Title: Os01g0208400, Os01g0208400 protein in Oryza sativa

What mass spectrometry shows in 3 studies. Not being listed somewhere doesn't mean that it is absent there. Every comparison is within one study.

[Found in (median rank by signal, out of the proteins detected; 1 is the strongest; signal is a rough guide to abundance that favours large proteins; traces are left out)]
- leaf  no. 2700 of 7000 (2 studies, 1700 to 3700)
- shoot (Oryza sativa with Rhizoctonia solani)  no. 2700 of 4300 (1 study)
- shoot  no. 2700 of 4300 (1 study)